Hordeum vulgare A0A287IP79 (Uncharacterized protein)

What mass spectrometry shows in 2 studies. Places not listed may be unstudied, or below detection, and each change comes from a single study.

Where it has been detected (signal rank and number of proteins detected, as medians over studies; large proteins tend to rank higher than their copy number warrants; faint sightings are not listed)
* root — rank 660 of 1900 (1 study)
* shoot — rank 850 of 1800 (1 study)
* root tip — rank 2000 of 3900 (1 study)